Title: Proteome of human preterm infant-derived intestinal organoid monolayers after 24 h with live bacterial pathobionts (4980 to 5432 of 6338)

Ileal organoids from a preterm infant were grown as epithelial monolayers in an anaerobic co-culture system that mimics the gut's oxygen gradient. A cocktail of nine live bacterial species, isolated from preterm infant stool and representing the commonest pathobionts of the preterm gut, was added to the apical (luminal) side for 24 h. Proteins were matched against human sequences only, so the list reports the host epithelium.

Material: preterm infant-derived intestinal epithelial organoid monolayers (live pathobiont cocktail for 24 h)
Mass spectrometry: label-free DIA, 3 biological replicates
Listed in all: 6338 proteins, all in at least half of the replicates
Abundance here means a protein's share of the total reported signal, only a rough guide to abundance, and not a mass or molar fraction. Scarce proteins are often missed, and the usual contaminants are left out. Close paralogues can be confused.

LRCH3, DISP complex protein LRCH3	4.5 ppm
IDUA, Alpha-L-iduronidase	4.5 ppm
AP4B1, AP-4 complex subunit beta-1	4.5 ppm
TRAFD1, TRAF-type zinc finger domain-containing protein 1	4.5 ppm
METTL3, N(6)-adenosine-methyltransferase catalytic subunit METTL3	4.5 ppm
CSNK1G3, Casein kinase I isoform gamma-3	4.4 ppm
DCAF6, DDB1- and CUL4-associated factor 6	4.4 ppm
HNF1A, Hepatocyte nuclear factor 1-alpha	4.4 ppm
PGM2L1, Glucose 1,6-bisphosphate synthase	4.4 ppm
MORF4L2, Mortality factor 4-like protein 2	4.4 ppm
KIRREL1, Kin of IRRE-like protein 1	4.4 ppm
CPSF4, Cleavage and polyadenylation specificity factor subunit 4	4.4 ppm
EPM2AIP1, EPM2A-interacting protein 1	4.4 ppm
MTHFD2, Bifunctional methylenetetrahydrofolate dehydrogenase/cyclohydrolase, mitochondrial	4.4 ppm
CNEP1R1, Nuclear envelope phosphatase-regulatory subunit 1	4.4 ppm
GTF2B, Transcription initiation factor IIB	4.4 ppm
GET1, Guided entry of tail-anchored proteins factor 1	4.4 ppm
GRWD1, Glutamate-rich WD repeat-containing protein 1	4.4 ppm
PARL, Presenilin-associated rhomboid-like protein, mitochondrial	4.4 ppm
DCP1A, mRNA-decapping enzyme 1A	4.4 ppm
ZFYVE1, Zinc finger FYVE domain-containing protein 1	4.4 ppm
RAVER2, Ribonucleoprotein PTB-binding 2	4.4 ppm
TTC7A, Tetratricopeptide repeat protein 7A	4.4 ppm
RUSC1, AP-4 complex accessory subunit RUSC1	4.4 ppm
INPP5F, Phosphatidylinositide phosphatase SAC2	4.4 ppm
MAP3K7, Mitogen-activated protein kinase kinase kinase 7	4.4 ppm
NIPBL, Nipped-B-like protein	4.4 ppm
TMCO3, Transmembrane and coiled-coil domain-containing protein 3	4.4 ppm
AAR2, Protein AAR2 homolog	4.3 ppm
LIPG, Endothelial lipase	4.3 ppm
FARS2, Phenylalanine--tRNA ligase, mitochondrial	4.3 ppm
SLC12A4, Solute carrier family 12 member 4	4.3 ppm
SERPINB5, Serpin B5	4.3 ppm
NEDD9, Enhancer of filamentation 1	4.3 ppm
ROGDI, Protein rogdi homolog	4.3 ppm
TAPT1, Transmembrane anterior posterior transformation protein 1 homolog	4.3 ppm
MPPE1, Metallophosphoesterase 1	4.3 ppm
SZRD1, SUZ RNA-binding domain-containing	4.3 ppm
SEC22A, Vesicle-trafficking protein SEC22a	4.3 ppm
TERF2IP, Telomeric repeat-binding factor 2-interacting protein 1	4.3 ppm
PLXNB1, Plexin-B1	4.3 ppm
DDX56, Probable ATP-dependent RNA helicase DDX56	4.3 ppm
RFC2, Replication factor C subunit 2	4.3 ppm
GLOD5, Glyoxalase domain-containing protein 5	4.3 ppm
MACO1, Macoilin	4.3 ppm
SPG21, Maspardin	4.3 ppm
ARL5B, ADP-ribosylation factor-like protein 5B	4.3 ppm
TIMP1, Metalloproteinase inhibitor 1	4.3 ppm
CHKA, Choline kinase alpha	4.3 ppm
EIF4E3, Eukaryotic translation initiation factor 4E type 3	4.3 ppm
UNC119B, Protein unc-119 homolog B	4.3 ppm
PPT1, Palmitoyl-protein thioesterase 1	4.3 ppm
MED23, Mediator of RNA polymerase II transcription subunit 23	4.3 ppm
TBC1D20, TBC1 domain family member 20	4.3 ppm
TRIM36, E3 ubiquitin-protein ligase TRIM36	4.3 ppm
NIPA1, Magnesium transporter NIPA1	4.3 ppm
RHOD, Rho-related GTP-binding protein RhoD	4.3 ppm
MED1, Mediator of RNA polymerase II transcription subunit 1	4.2 ppm
RAB19, Ras-related protein Rab-19	4.2 ppm
RMDN2, Regulator of microtubule dynamics protein 2	4.2 ppm
COBL, Protein cordon-bleu	4.2 ppm
USP43, Ubiquitin carboxyl-terminal hydrolase 43	4.2 ppm
PPIP5K1, Inositol hexakisphosphate and diphosphoinositol-pentakisphosphate kinase 1	4.2 ppm
GPN1, GPN-loop GTPase 1	4.2 ppm
PIN4, Peptidyl-prolyl cis-trans isomerase NIMA-interacting 4	4.2 ppm
PRELID2, PRELI domain-containing protein 2	4.2 ppm
SPIN1, Spindlin-1	4.2 ppm
PDE5A, cGMP-specific 3',5'-cyclic phosphodiesterase	4.2 ppm
LCOR, Ligand-dependent corepressor	4.2 ppm
NOL3, Nucleolar protein 3	4.2 ppm
YLPM1, YLP motif-containing protein 1	4.2 ppm
TRAPPC14, Trafficking protein particle complex subunit 14	4.2 ppm
RRP1B, Ribosomal RNA processing protein 1 homolog B	4.2 ppm
RAB12, Ras-related protein Rab-12	4.2 ppm
MKRN2, E3 ubiquitin-protein ligase makorin-2	4.2 ppm
GJB1, Gap junction beta-1 protein	4.2 ppm
DDX20, Probable ATP-dependent RNA helicase DDX20	4.2 ppm
LNX2, Ligand of Numb protein X 2	4.2 ppm
KHNYN, Protein KHNYN	4.2 ppm
MCTP2, Multiple C2 and transmembrane domain-containing protein 2	4.2 ppm
CCDC85C, Coiled-coil domain-containing protein 85C	4.2 ppm
GPAT4, Glycerol-3-phosphate acyltransferase 4	4.2 ppm
ZMYM2, Zinc finger MYM-type protein 2	4.2 ppm
LLGL1, Lethal(2) giant larvae protein homolog 1	4.2 ppm
RC3H2, Roquin-2	4.2 ppm
PTS, 6-pyruvoyl tetrahydrobiopterin synthase	4.2 ppm
DNAJB14, DnaJ homolog subfamily B member 14	4.2 ppm
TIMM29, Mitochondrial import inner membrane translocase subunit Tim29	4.2 ppm
MLF2, Myeloid leukemia factor 2	4.2 ppm
ARL15, ADP-ribosylation factor-like protein 15	4.2 ppm
UCKL1, Uridine-cytidine kinase-like 1	4.2 ppm
SORBS1, Sorbin and SH3 domain-containing protein 1	4.2 ppm
EFCAB14, EF-hand calcium-binding domain-containing protein 14	4.2 ppm
TRAF4, TNF receptor-associated factor 4	4.1 ppm
DPH5, Diphthine methyl ester synthase	4.1 ppm
RHOB, Rho-related GTP-binding protein RhoB	4.1 ppm
FBXL8, F-box/LRR-repeat protein 8	4.1 ppm
GRTP1, Growth hormone-regulated TBC protein 1	4.1 ppm
MYCBP2, E3 ubiquitin-protein ligase MYCBP2	4.1 ppm
RGL2, Ral guanine nucleotide dissociation stimulator-like 2	4.1 ppm
TRMT2A, tRNA (uracil-5-)-methyltransferase homolog A	4.1 ppm
CYBC1, Cytochrome b-245 chaperone 1	4.1 ppm
MAPKAP1, Target of rapamycin complex 2 subunit MAPKAP1	4.1 ppm
TRIM4, E3 ubiquitin-protein ligase TRIM4	4.1 ppm
HSCB, Iron-sulfur cluster co-chaperone protein HscB	4.1 ppm
GTF2F1, General transcription factor IIF subunit 1	4.1 ppm
CRTC1, CREB-regulated transcription coactivator 1	4.1 ppm
SAP30BP, SAP30-binding protein	4.1 ppm
INTS1, Integrator complex subunit 1	4.1 ppm
CYFIP2, Cytoplasmic FMR1-interacting protein 2	4.1 ppm
SAP130, Histone deacetylase complex subunit SAP130	4.1 ppm
DPH2, 2-(3-amino-3-carboxypropyl)histidine synthase subunit 2	4.1 ppm
ISY1, Pre-mRNA-splicing factor ISY1 homolog	4.1 ppm
FLRT3, Leucine-rich repeat transmembrane protein FLRT3	4.1 ppm
FBXL12, F-box/LRR-repeat protein 12	4.1 ppm
ARFGEF3, Brefeldin A-inhibited guanine nucleotide-exchange protein 3	4.1 ppm
TARBP1, tRNA (guanosine(18)-2'-O)-methyltransferase TARBP1	4.1 ppm
RBM7, RNA-binding protein 7	4.1 ppm
PDZD8, PDZ domain-containing protein 8	4.1 ppm
SHROOM1, Protein Shroom1	4.1 ppm
UBQLN4, Ubiquilin-4	4 ppm
MSH6, DNA mismatch repair protein Msh6	4 ppm
SLC30A10, Calcium/manganese antiporter SLC30A10	4 ppm
FBXO6, F-box only protein 6	4 ppm
RNF40, E3 ubiquitin-protein ligase BRE1B	4 ppm
SLC40A1, Ferroportin	4 ppm
PLEKHA3, Pleckstrin homology domain-containing family A member 3	4 ppm
C2orf69, Mitochondrial protein C2orf69	4 ppm
ZMAT2, Zinc finger matrin-type protein 2	4 ppm
PPP3CC, Serine/threonine-protein phosphatase 2B catalytic subunit gamma isoform	4 ppm
C4orf33, UPF0462 protein C4orf33	4 ppm
CRTC2, CREB-regulated transcription coactivator 2	4 ppm
YRDC, Threonylcarbamoyl-AMP synthase	4 ppm
ABCF2, ATP-binding cassette sub-family F member 2	4 ppm
TEFM, Transcription elongation factor, mitochondrial	4 ppm
TRIM33, E3 ubiquitin-protein ligase TRIM33	4 ppm
ATG2B, Autophagy-related protein 2 homolog B	4 ppm
RGPD1/RGPD2, RANBP2-like and GRIP domain-containing protein 1	4 ppm
FRMD5, FERM domain-containing protein 5	4 ppm
VAMP7, Vesicle-associated membrane protein 7	4 ppm
LIMD1, LIM domain-containing protein 1	4 ppm
MED19, Mediator of RNA polymerase II transcription subunit 19	4 ppm
SIRT6, NAD-dependent protein deacylase sirtuin-6	4 ppm
ABHD17C, Alpha/beta hydrolase domain-containing protein 17C	4 ppm
PHC2, Polyhomeotic-like protein 2	4 ppm
INTS3, Integrator complex subunit 3	4 ppm
FRG1, Protein FRG1	4 ppm
TIMP2, Metalloproteinase inhibitor 2	4 ppm
KTI12, Protein KTI12 homolog	4 ppm
PCNX3, Pecanex-like protein 3	3.9 ppm
SERGEF, Secretion-regulating guanine nucleotide exchange factor	3.9 ppm
CALCOCO2, Calcium-binding and coiled-coil domain-containing protein 2	3.9 ppm
AJUBA, LIM domain-containing protein ajuba	3.9 ppm
SLC25A16, Solute carrier family 25 member 16	3.9 ppm
SLC25A19, Mitochondrial thiamine pyrophosphate carrier	3.9 ppm
INAVA, Innate immunity activator protein	3.9 ppm
PRKAG2, 5'-AMP-activated protein kinase subunit gamma-2	3.9 ppm
INTS4, Integrator complex subunit 4	3.9 ppm
TNFRSF21, Tumor necrosis factor receptor superfamily member 21	3.9 ppm
NACC1, Nucleus accumbens-associated protein 1	3.9 ppm
ARHGAP21, Rho GTPase-activating protein 21	3.9 ppm
CBL, E3 ubiquitin-protein ligase CBL	3.9 ppm
CBLB, E3 ubiquitin-protein ligase CBL-B	3.9 ppm
ARVCF, Splicing regulator ARVCF	3.9 ppm
SLC12A6, Solute carrier family 12 member 6	3.9 ppm
UXS1, UDP-glucuronic acid decarboxylase 1	3.9 ppm
VSIG10, V-set and immunoglobulin domain-containing protein 10	3.9 ppm
COQ10B, Coenzyme Q-binding protein COQ10 homolog B, mitochondrial	3.9 ppm
MAGI3, Membrane-associated guanylate kinase, WW and PDZ domain-containing protein 3	3.9 ppm
PJA2, E3 ubiquitin-protein ligase Praja-2	3.9 ppm
POU2F1, POU domain, class 2, transcription factor 1	3.8 ppm
THNSL1, Threonine synthase-like 1	3.8 ppm
ARID3A, AT-rich interactive domain-containing protein 3A	3.8 ppm
RNF14, E3 ubiquitin-protein ligase RNF14	3.8 ppm
NOC2L, Nucleolar complex protein 2 homolog	3.8 ppm
SIKE1, Suppressor of IKBKE 1	3.8 ppm
DNAJC17, DnaJ homolog subfamily C member 17	3.8 ppm
SMIM7, Small integral membrane protein 7	3.8 ppm
SNX25, Sorting nexin-25	3.8 ppm
AKAP17A, A-kinase anchor protein 17A	3.8 ppm
AFMID, Kynurenine formamidase	3.8 ppm
EXD2, Exonuclease 3'-5' domain-containing protein 2	3.8 ppm
MCM3AP, Germinal-center associated nuclear protein	3.8 ppm
SLC38A10, Solute carrier family 38 member 10	3.8 ppm
SLC19A1, Reduced folate transporter	3.8 ppm
CAAP1, Caspase activity and apoptosis inhibitor 1	3.8 ppm
CHURC1, Protein Churchill	3.8 ppm
MT-CO1, Cytochrome c oxidase subunit 1	3.8 ppm
C2CD2, C2 domain-containing protein 2	3.8 ppm
MBD1, Methyl-CpG-binding domain protein 1	3.8 ppm
GUCD1, Protein GUCD1	3.8 ppm
FSTL4, Follistatin-related protein 4	3.8 ppm
ZC3HAV1L, Zinc finger CCCH-type antiviral protein 1-like	3.8 ppm
PLAUR, Urokinase plasminogen activator surface receptor	3.8 ppm
NIFK, MKI67 FHA domain-interacting nucleolar phosphoprotein	3.7 ppm
FHIP1A, FHF complex subunit HOOK-interacting protein 1A	3.7 ppm
TRMT61A, tRNA (adenine(58)-N(1))-methyltransferase catalytic subunit TRMT61A	3.7 ppm
SH3PXD2A, SH3 and PX domain-containing protein 2A	3.7 ppm
GTPBP6, Putative GTP-binding protein 6	3.7 ppm
TYK2, Non-receptor tyrosine-protein kinase TYK2	3.7 ppm
EML3, Echinoderm microtubule-associated protein-like 3	3.7 ppm
MAP4K5, Mitogen-activated protein kinase kinase kinase kinase 5	3.7 ppm
SRCAP, Helicase SRCAP	3.7 ppm
TEC, Tyrosine-protein kinase Tec	3.7 ppm
WDR36, WD repeat-containing protein 36	3.7 ppm
RXRA, Retinoic acid receptor RXR-alpha	3.7 ppm
NISCH, Nischarin	3.7 ppm
VRK1, Serine/threonine-protein kinase VRK1	3.7 ppm
PPP3R1, Calcineurin subunit B type 1	3.7 ppm
SCAF8, SR-related and CTD-associated factor 8	3.7 ppm
PIP4K2B, Phosphatidylinositol 5-phosphate 4-kinase type-2 beta	3.7 ppm
IFIT5, Interferon-induced protein with tetratricopeptide repeats 5	3.7 ppm
SOWAHB, Ankyrin repeat domain-containing protein SOWAHB	3.7 ppm
NDUFAF1, Complex I intermediate-associated protein 30, mitochondrial	3.7 ppm, found in 2 of 3
SHB, SH2 domain-containing adapter protein B	3.7 ppm
PEX11G, Peroxisomal membrane protein 11C	3.7 ppm
RBBP5, Retinoblastoma-binding protein 5	3.7 ppm
ACBD4, Acyl-CoA-binding domain-containing protein 4	3.7 ppm
C19orf47, Uncharacterized protein C19orf47	3.7 ppm
RBMXL1, RNA binding motif protein, X-linked-like-1	3.7 ppm
RPS6KB2, Ribosomal protein S6 kinase beta-2	3.7 ppm
CHD1/CHD2, Chromodomain-helicase-DNA-binding protein 1	3.7 ppm
SNX17, Sorting nexin-17	3.7 ppm
TXNDC15, Thioredoxin domain-containing protein 15	3.7 ppm
GCNT1, Beta-1,3-galactosyl-O-glycosyl-glycoprotein beta-1,6-N-acetylglucosaminyltransferase	3.7 ppm
SLC16A4, Monocarboxylate transporter 5	3.7 ppm
WDR7, WD repeat-containing protein 7	3.6 ppm
TAGLN3, Transgelin-3	3.6 ppm
SDSL, Serine dehydratase-like	3.6 ppm
ZFP36L2, mRNA decay activator protein ZFP36L2	3.6 ppm
TRIM14, Tripartite motif-containing protein 14	3.6 ppm
TMEM186, Transmembrane protein 186	3.6 ppm
GXYLT1, Glucoside xylosyltransferase 1	3.6 ppm
ZC3H4, Zinc finger CCCH domain-containing protein 4	3.6 ppm
ARHGAP10, Rho GTPase-activating protein 10	3.6 ppm
PEX10, Peroxisome biogenesis factor 10	3.6 ppm
TMEM131, Transmembrane protein 131	3.6 ppm
TFB2M, Dimethyladenosine transferase 2, mitochondrial	3.6 ppm
VPS13D, Intermembrane lipid transfer protein VPS13D	3.6 ppm
EIF1AD, Probable RNA-binding protein EIF1AD	3.6 ppm
MYO19, Unconventional myosin-XIX	3.6 ppm
USP33, Ubiquitin carboxyl-terminal hydrolase 33	3.6 ppm
WDR43, WD repeat-containing protein 43	3.6 ppm
GTF2H4, General transcription factor IIH subunit 4	3.6 ppm
MRPL42, Large ribosomal subunit protein mL42	3.6 ppm
LDAF1, Lipid droplet assembly factor 1	3.6 ppm
CYB5R4, Cytochrome b5 reductase 4	3.6 ppm
POGLUT1, Protein O-glucosyltransferase 1	3.6 ppm
SOS1, Son of sevenless homolog 1	3.6 ppm
MMTAG2, Multiple myeloma tumor-associated protein 2	3.6 ppm
MOCOS, Molybdenum cofactor sulfurase	3.6 ppm
IMP3, U3 small nucleolar ribonucleoprotein protein IMP3	3.6 ppm
NDFIP2, NEDD4 family-interacting protein 2	3.6 ppm
GM2A, Ganglioside GM2 activator	3.6 ppm
AFG2A, ATPase family gene 2 protein homolog A	3.6 ppm
ZFAND2B, AN1-type zinc finger protein 2B	3.6 ppm
MORC3, MORC family CW-type zinc finger protein 3	3.6 ppm
BRD2, Bromodomain-containing protein 2	3.6 ppm
KIF3A, Kinesin-like protein KIF3A	3.6 ppm
LGR4, Leucine-rich repeat-containing G-protein coupled receptor 4	3.6 ppm
F8A1, 40-kDa huntingtin-associated protein	3.6 ppm
MME, Neprilysin	3.6 ppm
ATXN3, Ataxin-3	3.5 ppm
RBM6, RNA-binding protein 6	3.5 ppm
FN3K, Fructosamine-3-kinase	3.5 ppm
INTS10, Integrator complex subunit 10	3.5 ppm
PDE3A, cGMP-inhibited 3',5'-cyclic phosphodiesterase 3A	3.5 ppm
NOC3L, Nucleolar complex protein 3 homolog	3.5 ppm
BAG4, BAG family molecular chaperone regulator 4	3.5 ppm
DNAJC9, DnaJ homolog subfamily C member 9	3.5 ppm
MICALL1, MICAL-like protein 1	3.5 ppm
ZNF592, Zinc finger protein 592	3.5 ppm
NFRKB, Nuclear factor related to kappa-B-binding protein	3.5 ppm
MTARC1, Mitochondrial amidoxime-reducing component 1	3.5 ppm, found in 2 of 3
ESRP2, Epithelial splicing regulatory protein 2	3.5 ppm
RNF5, E3 ubiquitin-protein ligase RNF5	3.5 ppm
SYF2, Pre-mRNA-splicing factor SYF2	3.5 ppm
SLC9A2, Sodium/hydrogen exchanger 2	3.5 ppm
IL17RC, Interleukin-17 receptor C	3.5 ppm
ZDHHC21, Palmitoyltransferase ZDHHC21	3.5 ppm
PSME4, Proteasome activator complex subunit 4	3.5 ppm
CCDC150, Coiled-coil domain-containing protein 150	3.5 ppm
CENPVL1/CENPVL3/CENPVL2, Centromere protein V-like protein 1	3.5 ppm, found in 2 of 3
SMAD1, Mothers against decapentaplegic homolog 1	3.5 ppm
DENND1A, DENN domain-containing protein 1A	3.5 ppm
EPN2, Epsin-2	3.5 ppm
PALM2AKAP2, PALM2-AKAP2 fusion protein	3.5 ppm
PPP1R13B, Apoptosis-stimulating of p53 protein 1	3.5 ppm
WBP4, WW domain-binding protein 4	3.5 ppm
CARD10, Caspase recruitment domain-containing protein 10	3.5 ppm
ALDH1A3, Retinaldehyde dehydrogenase 3	3.5 ppm
MED15, Mediator of RNA polymerase II transcription subunit 15	3.5 ppm
GCAT, 2-amino-3-ketobutyrate coenzyme A ligase, mitochondrial	3.5 ppm
AGFG2, Arf-GAP domain and FG repeat-containing protein 2	3.5 ppm
MAPKAPK2, MAP kinase-activated protein kinase 2	3.5 ppm
MBP, Myelin basic protein	3.5 ppm
CASP1, Caspase-1	3.5 ppm
SULF2, Extracellular sulfatase Sulf-2	3.5 ppm
RAF1, RAF proto-oncogene serine/threonine-protein kinase	3.5 ppm
LENG9, Leukocyte receptor cluster member 9	3.5 ppm
WDR55, WD repeat-containing protein 55	3.5 ppm
TBC1D22B, TBC1 domain family member 22B	3.5 ppm
OMA1, Metalloendopeptidase OMA1, mitochondrial	3.5 ppm
MAP7D1, MAP7 domain-containing protein 1	3.5 ppm
RHBDD1, Rhomboid-related protein 4	3.5 ppm
EHBP1, EH domain-binding protein 1	3.5 ppm
DOCK9, Dedicator of cytokinesis protein 9	3.4 ppm
ARL2BP, ADP-ribosylation factor-like protein 2-binding protein	3.4 ppm
BTAF1, TATA-binding protein-associated factor 172	3.4 ppm
NCBP3, Nuclear cap-binding protein subunit 3	3.4 ppm
MAU2, MAU2 chromatid cohesion factor homolog	3.4 ppm
TREH, Trehalase	3.4 ppm
MTO1, 5-taurinomethyluridine-[tRNA] synthase subunit MTO1, mitochondrial	3.4 ppm
CHM, Rab proteins geranylgeranyltransferase component A 1	3.4 ppm
NFKBIB, NF-kappa-B inhibitor beta	3.4 ppm
DEGS2, Sphingolipid delta(4)-desaturase/C4-monooxygenase DES2	3.4 ppm
NUDT6, Nucleoside diphosphate-linked moiety X motif 6	3.4 ppm
KNTC1, Kinetochore-associated protein 1	3.4 ppm
ACP5, Tartrate-resistant acid phosphatase type 5	3.4 ppm
RRP8, Ribosomal RNA-processing protein 8	3.4 ppm
MED24, Mediator of RNA polymerase II transcription subunit 24	3.4 ppm
METTL15, 12S rRNA N(4)-cytidine methyltransferase METTL15	3.4 ppm
SIDT2, SID1 transmembrane family member 2	3.4 ppm
PARP10, Protein mono-ADP-ribosyltransferase PARP10	3.4 ppm
DENND5B, DENN domain-containing protein 5B	3.4 ppm
SLC36A1, Proton-coupled amino acid transporter 1	3.4 ppm
BTN3A3, Butyrophilin subfamily 3 member A3	3.4 ppm
INPP5A, Inositol polyphosphate-5-phosphatase A	3.4 ppm
RAMAC, RNA guanine-N7 methyltransferase activating subunit	3.4 ppm
LMBR1, Limb region 1 protein homolog	3.4 ppm
PPP1R37, Protein phosphatase 1 regulatory subunit 37	3.4 ppm
PIGN, GPI ethanolamine phosphate transferase 1	3.4 ppm
ACVR2A, Activin receptor type-2A	3.4 ppm
NR2C2, Nuclear receptor subfamily 2 group C member 2	3.3 ppm
IMPACT, Protein IMPACT	3.3 ppm
AKT2, RAC-beta serine/threonine-protein kinase	3.3 ppm
CTDSPL2, CTD small phosphatase-like protein 2	3.3 ppm
BOLA1, BolA-like protein 1	3.3 ppm
CNKSR3, Connector enhancer of kinase suppressor of ras 3	3.3 ppm
REXO2, Oligoribonuclease, mitochondrial	3.3 ppm
RPP21, Ribonuclease P protein subunit p21	3.3 ppm
UNC119, Protein unc-119 homolog A	3.3 ppm
GAS6, Growth arrest-specific protein 6	3.3 ppm
HPS5, BLOC-2 complex member HPS5	3.3 ppm
AATF, Protein AATF	3.3 ppm
SLC25A44, Solute carrier family 25 member 44	3.3 ppm
HEATR1, HEAT repeat-containing protein 1	3.3 ppm
PARP12, Protein mono-ADP-ribosyltransferase PARP12	3.3 ppm
BORCS6, BLOC-1-related complex subunit 6	3.3 ppm
GPCPD1, Glycerophosphocholine phosphodiesterase GPCPD1	3.3 ppm, found in 2 of 3
CEBPZ, CCAAT/enhancer-binding protein zeta	3.3 ppm
ETV6, Transcription factor ETV6	3.3 ppm
HMG20A, High mobility group protein 20A	3.3 ppm
ZXDB, Zinc finger X-linked protein ZXDB	3.3 ppm
CASKIN2, Caskin-2	3.3 ppm
FBXL15, F-box/LRR-repeat protein 15	3.3 ppm
ZBTB21, Zinc finger and BTB domain-containing protein 21	3.3 ppm
TCF20, Transcription factor 20	3.3 ppm
SPTA1, Spectrin alpha chain, erythrocytic 1	3.3 ppm
AHR, Aryl hydrocarbon receptor	3.3 ppm
CHAMP1, Chromosome alignment-maintaining phosphoprotein 1	3.3 ppm
USP40, Ubiquitin carboxyl-terminal hydrolase 40	3.3 ppm
TASOR, Protein TASOR	3.3 ppm
LSM14B, Protein LSM14 homolog B	3.3 ppm
UBLCP1, Ubiquitin-like domain-containing CTD phosphatase 1	3.3 ppm
RABEP1, Rab GTPase-binding effector protein 1	3.3 ppm
ZC3H13, Zinc finger CCCH domain-containing protein 13	3.3 ppm
DNAH8, Dynein axonemal heavy chain 8	3.3 ppm
CMTM6, CKLF-like MARVEL transmembrane domain-containing protein 6	3.3 ppm
PKN1, Serine/threonine-protein kinase N1	3.3 ppm
ADCY9, Adenylate cyclase type 9	3.2 ppm
ST7, Suppressor of tumorigenicity 7 protein	3.2 ppm
SPG11, Spatacsin	3.2 ppm
MEPCE, 7SK snRNA methylphosphate capping enzyme	3.2 ppm
RASSF6, Ras association domain-containing protein 6	3.2 ppm
ARR3, Arrestin-C	3.2 ppm
MED14, Mediator of RNA polymerase II transcription subunit 14	3.2 ppm
SLC30A5, Proton-coupled zinc antiporter SLC30A5	3.2 ppm
GATC, Glutamyl-tRNA(Gln) amidotransferase subunit C, mitochondrial	3.2 ppm
SLC66A2, Solute carrier family 66 member 2	3.2 ppm
PSMG4, Proteasome assembly chaperone 4	3.2 ppm
PCM1, Pericentriolar material 1 protein	3.2 ppm
TACC1, Transforming acidic coiled-coil-containing protein 1	3.2 ppm
VPS8, Vacuolar protein sorting-associated protein 8 homolog	3.2 ppm
CEP43, Centrosomal protein 43	3.2 ppm
PPP1R9B, Neurabin-2	3.2 ppm
EIF1, Eukaryotic translation initiation factor 1	3.2 ppm
FCGBP, IgGFc-binding protein	3.2 ppm
NXT2/NXT1, NTF2-related export protein 2	3.2 ppm
ZDHHC6, Palmitoyltransferase ZDHHC6	3.2 ppm
BLNK, B-cell linker protein	3.2 ppm
GDPD2, Glycerophosphoinositol inositolphosphodiesterase GDPD2	3.2 ppm
DNAJA4, DnaJ homolog subfamily A member 4	3.2 ppm
AFAP1, Actin filament-associated protein 1	3.2 ppm
DNAAF5, Dynein axonemal assembly factor 5	3.2 ppm
ITGA1, Integrin alpha-1	3.2 ppm
CWF19L1, CWF19-like protein 1	3.2 ppm
MOCS3, Adenylyltransferase and sulfurtransferase MOCS3	3.2 ppm
TPD52L1, Tumor protein D53	3.2 ppm
PHF1, PHD finger protein 1	3.1 ppm
RAPGEF2, Rap guanine nucleotide exchange factor 2	3.1 ppm
TRIM11, E3 ubiquitin-protein ligase TRIM11	3.1 ppm
GSTM4, Glutathione S-transferase Mu 4	3.1 ppm
RNF214, RING finger protein 214	3.1 ppm
PLPP6, Polyisoprenoid diphosphate/phosphate phosphohydrolase PLPP6	3.1 ppm
BCCIP, BRCA2 and CDKN1A-interacting protein	3.1 ppm
NMRK1, Nicotinamide riboside kinase 1	3.1 ppm
KDM4A, Lysine-specific demethylase 4A	3.1 ppm
ZC3H12A, Endoribonuclease ZC3H12A	3.1 ppm
DDX24, ATP-dependent RNA helicase DDX24	3.1 ppm
MFSD5, Molybdate-anion transporter	3.1 ppm
MRPL32, Large ribosomal subunit protein bL32m	3.1 ppm
RFC5, Replication factor C subunit 5	3.1 ppm
UNG, Uracil-DNA glycosylase	3.1 ppm
OTUD4, OTU domain-containing protein 4	3.1 ppm
MAST3, Microtubule-associated serine/threonine-protein kinase 3	3.1 ppm
TNFRSF10A, Tumor necrosis factor receptor superfamily member 10A	3.1 ppm
KIF21A, Kinesin-like protein KIF21A	3.1 ppm
CPTP, Ceramide-1-phosphate transfer protein	3.1 ppm
CEBPZOS, Protein CEBPZOS	3.1 ppm
ARID3B, AT-rich interactive domain-containing protein 3B	3.1 ppm
MTFMT, Methionyl-tRNA formyltransferase, mitochondrial	3.1 ppm
TASOR2, Protein TASOR 2	3.1 ppm
HLTF, Helicase-like transcription factor	3.1 ppm, found in 2 of 3
BAIAP2L2, BAR/IMD domain-containing adapter protein 2-like 2	3.1 ppm
FBXO4, F-box only protein 4	3.1 ppm
C19orf12, Protein C19orf12	3.1 ppm
ERN2, Serine/threonine-protein kinase/endoribonuclease IRE2	3.1 ppm
MRPL33, Large ribosomal subunit protein bL33m	3.1 ppm
MSH3, DNA mismatch repair protein Msh3	3.1 ppm
TNFRSF14, Tumor necrosis factor receptor superfamily member 14	3.1 ppm
STIM2, Stromal interaction molecule 2	3.1 ppm
ACYP2, Acylphosphatase-2	3.1 ppm, found in 2 of 3
RAB3IP, Rab-3A-interacting protein	3.1 ppm
PRTFDC1, Phosphoribosyltransferase domain-containing protein 1	3.1 ppm
ALKBH7, Alpha-ketoglutarate-dependent dioxygenase alkB homolog 7, mitochondrial	3.1 ppm
CXCR4, C-X-C chemokine receptor type 4	3.1 ppm
ABCB8, Mitochondrial potassium channel ATP-binding subunit	3 ppm
SNRK, SNF-related serine/threonine-protein kinase	3 ppm
TMSB4X, Thymosin beta-4	3 ppm
METTL16, RNA N(6)-adenosine-methyltransferase METTL16	3 ppm
CAPS, Calcyphosin	3 ppm
CRLF3, Cytokine receptor-like factor 3	3 ppm
CPEB2, Cytoplasmic polyadenylation element-binding protein 2	3 ppm
ARSD, Arylsulfatase D	3 ppm
SRGAP1, SLIT-ROBO Rho GTPase-activating protein 1	3 ppm
TMEM163, Transmembrane protein 163	3 ppm
MMP28, Matrix metalloproteinase-28	3 ppm
STAU2, Double-stranded RNA-binding protein Staufen homolog 2	3 ppm
STK38L, Serine/threonine-protein kinase 38-like	3 ppm
PARG, Poly(ADP-ribose) glycohydrolase	3 ppm
ATL1, Atlastin-1	3 ppm
ESAM, Endothelial cell-selective adhesion molecule	3 ppm